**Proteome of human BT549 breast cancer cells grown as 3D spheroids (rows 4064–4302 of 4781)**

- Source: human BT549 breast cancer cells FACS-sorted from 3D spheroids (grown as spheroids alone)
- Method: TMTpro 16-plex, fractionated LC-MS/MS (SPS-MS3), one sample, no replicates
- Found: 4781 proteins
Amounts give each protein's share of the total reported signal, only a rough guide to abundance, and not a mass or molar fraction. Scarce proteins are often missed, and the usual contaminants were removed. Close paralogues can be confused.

| Rank | Gene | Accession | Amount (ppm) |
| --- | --- | --- | --- |
| 4064 | KCMF1 | Q9P0J7 | 10 |
| 4065 | THOC6 | Q86W42 | 10 |
| 4066 | KATNB1 | Q9BVA0 | 10 |
| 4067 | BLOC1S4 | Q9NUP1 | 10 |
| 4068 | TGFB2 | P61812 | 9.9 |
| 4069 | RMI2 | Q96E14 | 9.9 |
| 4070 | ARB2A | Q8WUF8 | 9.9 |
| 4071 | TGOLN2 | O43493 | 9.9 |
| 4072 | KHNYN | O15037 | 9.9 |
| 4073 | FAHD2A | Q96GK7 | 9.9 |
| 4074 | KDM4A | O75164 | 9.9 |
| 4075 | MSH3 | P20585 | 9.9 |
| 4076 | PPHLN1 | Q8NEY8 | 9.9 |
| 4077 | CASP4 | P49662 | 9.8 |
| 4078 | EEFSEC | P57772 | 9.8 |
| 4079 | GTF3C2 | Q8WUA4 | 9.8 |
| 4080 | CASP2 | P42575 | 9.8 |
| 4081 | CHCHD2P9 | Q5T1J5 | 9.8 |
| 4082 | RBM27 | Q9P2N5 | 9.8 |
| 4083 | SPATS2L | Q9NUQ6 | 9.8 |
| 4084 | TEAD3 | Q99594 | 9.7 |
| 4085 | RBBP9 | O75884 | 9.7 |
| 4086 | GALNS | P34059 | 9.7 |
| 4087 | PTPRA | P18433 | 9.6 |
| 4088 | GMIP | Q9P107 | 9.6 |
| 4089 | GVINP1 | Q7Z2Y8 | 9.6 |
| 4090 | NME6 | O75414 | 9.6 |
| 4091 | PAGR1 | Q9BTK6 | 9.6 |
| 4092 | INO80 | Q9ULG1 | 9.6 |
| 4093 | BICC1 | Q9H694 | 9.6 |
| 4094 | RYR1 | P21817 | 9.6 |
| 4095 | PEF1 | Q9UBV8 | 9.5 |
| 4096 | MRPL55 | Q7Z7F7 | 9.5 |
| 4097 | ZNF217 | O75362 | 9.5 |
| 4098 | TANC2 | Q9HCD6 | 9.5 |
| 4099 | CRYM-AS1 | A6NIL9 | 9.5 |
| 4100 | MAVS | Q7Z434 | 9.4 |
| 4101 | RUNX2 | Q13950 | 9.4 |
| 4102 | TMEM87A | Q8NBN3 | 9.4 |
| 4103 | WASHC2C | Q9Y4E1 | 9.4 |
| 4104 | NAXD | Q8IW45 | 9.4 |
| 4105 | ECT2 | Q9H8V3 | 9.4 |
| 4106 | CABIN1 | Q9Y6J0 | 9.4 |
| 4107 | CBX4 | O00257 | 9.4 |
| 4108 | FKBP1A | P62942 | 9.4 |
| 4109 | TAOK3 | Q9H2K8 | 9.3 |
| 4110 | GRB7 | Q14451 | 9.3 |
| 4111 | MAP7 | Q14244 | 9.3 |
| 4112 | CPEB2 | Q7Z5Q1 | 9.3 |
| 4113 | ACAP3 | Q96P50 | 9.3 |
| 4114 | MRPS33 | Q9Y291 | 9.2 |
| 4115 | RC3H2 | Q9HBD1 | 9.2 |
| 4116 | RHPN2 | Q8IUC4 | 9.2 |
| 4117 | FHIP1A | Q05DH4 | 9.2 |
| 4118 | UBA7 | P41226 | 9.2 |
| 4119 | MIB1 | Q86YT6 | 9.2 |
| 4120 | PIK3C2B | O00750 | 9.2 |
| 4121 | AKT1S1 | Q96B36 | 9.2 |
| 4122 | SAMD9 | Q5K651 | 9.2 |
| 4123 | MUC5B | Q9HC84 | 9.1 |
| 4124 | ATL2 | Q8NHH9 | 9.1 |
| 4125 | TTC17 | Q96AE7 | 9.1 |
| 4126 | EPC1 | Q9H2F5 | 9.1 |
| 4127 | MIF4GD | A9UHW6 | 9.1 |
| 4128 | B3GAT3 | O94766 | 9.1 |
| 4129 | ANKRD27 | Q96NW4 | 9.1 |
| 4130 | WDR74 | Q6RFH5 | 9.1 |
| 4131 | RIOK1 | Q9BRS2 | 9.1 |
| 4132 | KHDC4 | Q7Z7F0 | 9.1 |
| 4133 | MARS2 | Q96GW9 | 9.1 |
| 4134 | POLR3E | Q9NVU0 | 9.1 |
| 4135 | GCSH | P23434 | 9 |
| 4136 | SRI | P30626 | 9 |
| 4137 | OSBPL8 | Q9BZF1 | 9 |
| 4138 | R3HDM1 | Q15032 | 9 |
| 4139 | EAPP | Q56P03 | 9 |
| 4140 | ASRGL1 | Q7L266 | 9 |
| 4141 | MTMR12 | Q9C0I1 | 9 |
| 4142 | ENPP4 | Q9Y6X5 | 9 |
| 4143 | SUMF1 | Q8NBK3 | 9 |
| 4144 | ZFP36L1 | Q07352 | 9 |
| 4145 | FCSK | Q8N0W3 | 9 |
| 4146 | NFKBIA | P25963 | 9 |
| 4147 | ZNHIT2 | Q9UHR6 | 8.9 |
| 4148 | LYRM2 | Q9NU23 | 8.9 |
| 4149 | MTIF2 | P46199 | 8.9 |
| 4150 | CDC16 | Q13042 | 8.8 |
| 4151 | SERINC1 | Q9NRX5 | 8.8 |
| 4152 | FASTKD2 | Q9NYY8 | 8.8 |
| 4153 | SKIC3 | Q6PGP7 | 8.8 |
| 4154 | DIMT1 | Q9UNQ2 | 8.8 |
| 4155 | PNO1 | Q9NRX1 | 8.7 |
| 4156 | SERPINI1 | Q99574 | 8.7 |
| 4157 | NUCB2 | P80303 | 8.7 |
| 4158 | HACD3 | Q9P035 | 8.7 |
| 4159 | GPSM1 | Q86YR5 | 8.7 |
| 4160 | CCNA2 | P20248 | 8.7 |
| 4161 | LIMCH1 | Q9UPQ0 | 8.7 |
| 4162 | UBAP1 | Q9NZ09 | 8.7 |
| 4163 | MBNL1 | Q9NR56 | 8.7 |
| 4164 | ABHD4 | Q8TB40 | 8.6 |
| 4165 | SLC27A1 | Q6PCB7 | 8.6 |
| 4166 | POLR2F | P61218 | 8.6 |
| 4167 | PSAP | P07602 | 8.6 |
| 4168 | CXorf38 | Q8TB03 | 8.6 |
| 4169 | ADIRF | Q15847 | 8.6 |
| 4170 | HPF1 | Q9NWY4 | 8.6 |
| 4171 | FRMD8 | Q9BZ67 | 8.6 |
| 4172 | SNRNP27 | Q8WVK2 | 8.6 |
| 4173 | MINDY3 | Q9H8M7 | 8.6 |
| 4174 | POMP | Q9Y244 | 8.6 |
| 4175 | PSME4 | Q14997 | 8.6 |
| 4176 | PPP1R2B | Q6NXS1 | 8.6 |
| 4177 | PPP3CC | P48454 | 8.6 |
| 4178 | ARSB | P15848 | 8.5 |
| 4179 | ATG101 | Q9BSB4 | 8.5 |
| 4180 | UXT | Q9UBK9 | 8.5 |
| 4181 | VPS72 | Q15906 | 8.5 |
| 4182 | GDPGP1 | Q6ZNW5 | 8.5 |
| 4183 | RPIA | P49247 | 8.5 |
| 4184 | BPNT2 | Q9NX62 | 8.4 |
| 4185 | ASF1A | Q9Y294 | 8.4 |
| 4186 | PPFIBP2 | Q8ND30 | 8.4 |
| 4187 | NR2C2AP | Q86WQ0 | 8.3 |
| 4188 | ZZEF1 | O43149 | 8.3 |
| 4189 | XIAP | P98170 | 8.3 |
| 4190 | METTL5 | Q9NRN9 | 8.3 |
| 4191 | S100A16 | Q96FQ6 | 8.3 |
| 4192 | ATG9A | Q7Z3C6 | 8.3 |
| 4193 | EIPR1 | Q53HC9 | 8.3 |
| 4194 | SYTL1 | Q8IYJ3 | 8.3 |
| 4195 | TASOR2 | Q5VWN6 | 8.3 |
| 4196 | WDR46 | O15213 | 8.3 |
| 4197 | RAMAC | Q9BTL3 | 8.3 |
| 4198 | VAMP8 | Q9BV40 | 8.2 |
| 4199 | AFAP1L2 | Q8N4X5 | 8.2 |
| 4200 | IRAK4 | Q9NWZ3 | 8.2 |
| 4201 | ANAPC4 | Q9UJX5 | 8.2 |
| 4202 | PAXBP1 | Q9Y5B6 | 8.2 |
| 4203 | MAP7D3 | Q8IWC1 | 8.2 |
| 4204 | SPG21 | Q9NZD8 | 8.2 |
| 4205 | GNPAT | O15228 | 8.1 |
| 4206 | ATP5ME | P56385 | 8.1 |
| 4207 | ACTR8 | Q9H981 | 8.1 |
| 4208 | ANK1 | P16157 | 8.1 |
| 4209 | BSDC1 | Q9NW68 | 8.1 |
| 4210 | GALT | P07902 | 8.1 |
| 4211 | FIBP | O43427 | 8.1 |
| 4212 | PLEKHG3 | A1L390 | 8 |
| 4213 | VPS39 | Q96JC1 | 8 |
| 4214 | MFGE8 | Q08431 | 8 |
| 4215 | NSRP1 | Q9H0G5 | 8 |
| 4216 | AGAP3 | Q96P47 | 8 |
| 4217 | MAPK13 | O15264 | 8 |
| 4218 | ZNF346 | Q9UL40 | 8 |
| 4219 | TMEM184B | Q9Y519 | 8 |
| 4220 | TSR3 | Q9UJK0 | 8 |
| 4221 | STARD7 | Q9NQZ5 | 8 |
| 4222 | ZMYM4 | Q5VZL5 | 8 |
| 4223 | SEMA3C | Q99985 | 8 |
| 4224 | ZFYVE16 | Q7Z3T8 | 8 |
| 4225 | MAPK7 | Q13164 | 8 |
| 4226 | PIBF1 | Q8WXW3 | 7.9 |
| 4227 | TBC1D22B | Q9NU19 | 7.9 |
| 4228 | HEATR6 | Q6AI08 | 7.9 |
| 4229 | PCIF1 | Q9H4Z3 | 7.9 |
| 4230 | INTS2 | Q9H0H0 | 7.8 |
| 4231 | HSD17B8 | Q92506 | 7.8 |
| 4232 | GTPBP10 | A4D1E9 | 7.8 |
| 4233 | MCM3AP | O60318 | 7.8 |
| 4234 | DHX57 | Q6P158 | 7.8 |
| 4235 | ABCC1 | P33527 | 7.8 |
| 4236 | TRMT2A | Q8IZ69 | 7.8 |
| 4237 | ENY2 | Q9NPA8 | 7.8 |
| 4238 | ANKLE2 | Q86XL3 | 7.8 |
| 4239 | WDR45B | Q5MNZ6 | 7.7 |
| 4240 | NKTR | P30414 | 7.7 |
| 4241 | NGRN | Q9NPE2 | 7.7 |
| 4242 | TBC1D24 | Q9ULP9 | 7.7 |
| 4243 | RNF114 | Q9Y508 | 7.7 |
| 4244 | NOL9 | Q5SY16 | 7.7 |
| 4245 | CEP55 | Q53EZ4 | 7.7 |
| 4246 | NFYB | P25208 | 7.7 |
| 4247 | DCAF10 | Q5QP82 | 7.7 |
| 4248 | FBXO3 | Q9UK99 | 7.7 |
| 4249 | ZER1 | Q7Z7L7 | 7.6 |
| 4250 | SNX24 | Q9Y343 | 7.6 |
| 4251 | BUB1 | O43683 | 7.6 |
| 4252 | NR2C2 | P49116 | 7.6 |
| 4253 | VPS37A | Q8NEZ2 | 7.6 |
| 4254 | SBNO1 | A3KN83 | 7.6 |
| 4255 | ABHD5 | Q8WTS1 | 7.6 |
| 4256 | IFT56 | A0AVF1 | 7.6 |
| 4257 | HMG20A | Q9NP66 | 7.6 |
| 4258 | HMCES | Q96FZ2 | 7.6 |
| 4259 | PLAT | P00750 | 7.5 |
| 4260 | FLCN | Q8NFG4 | 7.5 |
| 4261 | PUS7L | Q9H0K6 | 7.5 |
| 4262 | DXO | O77932 | 7.5 |
| 4263 | AP1AR | Q63HQ0 | 7.5 |
| 4264 | PRXL2A | Q9BRX8 | 7.5 |
| 4265 | DMAC2L | Q99766 | 7.5 |
| 4266 | DR1 | Q01658 | 7.5 |
| 4267 | ZFC3H1 | O60293 | 7.5 |
| 4268 | ABLIM1 | O14639 | 7.4 |
| 4269 | RNF149 | Q8NC42 | 7.4 |
| 4270 | PI4K2B | Q8TCG2 | 7.4 |
| 4271 | NFU1 | Q9UMS0 | 7.4 |
| 4272 | CYB5R1 | Q9UHQ9 | 7.4 |
| 4273 | NME7 | Q9Y5B8 | 7.4 |
| 4274 | NENF | Q9UMX5 | 7.4 |
| 4275 | DENND10 | Q8TCE6 | 7.4 |
| 4276 | TRAF5 | O00463 | 7.4 |
| 4277 | YPEL5 | P62699 | 7.3 |
| 4278 | TNIP1 | Q15025 | 7.3 |
| 4279 | RCC1L | Q96I51 | 7.3 |
| 4280 | CIAO2B | Q9Y3D0 | 7.3 |
| 4281 | ABL2 | P42684 | 7.3 |
| 4282 | ARID2 | Q68CP9 | 7.3 |
| 4283 | CEP44 | Q9C0F1 | 7.3 |
| 4284 | MOCS2 | O96007 | 7.2 |
| 4285 | GTF2H4 | Q92759 | 7.2 |
| 4286 | LRATD2 | Q96KN1 | 7.2 |
| 4287 | RUFY3 | Q7L099 | 7.2 |
| 4288 | NEBL | O76041 | 7.2 |
| 4289 | TGFBR2 | P37173 | 7.2 |
| 4290 | TOMM20 | Q15388 | 7.2 |
| 4291 | NDUFS6 | O75380 | 7.2 |
| 4292 | SYNJ2BP | P57105 | 7.2 |
| 4293 | JMY | Q8N9B5 | 7.1 |
| 4294 | MTX3 | Q5HYI7 | 7.1 |
| 4295 | RAB27A | P51159 | 7.1 |
| 4296 | MPZL1 | O95297 | 7.1 |
| 4297 | RMC1 | Q96DM3 | 7.1 |
| 4298 | P3H4 | Q92791 | 7.1 |
| 4299 | PEG10 | Q86TG7 | 7.1 |
| 4300 | HECTD4 | Q9Y4D8 | 7.1 |
| 4301 | ELMO3 | Q96BJ8 | 7 |
| 4302 | PTEN | P60484 | 7 |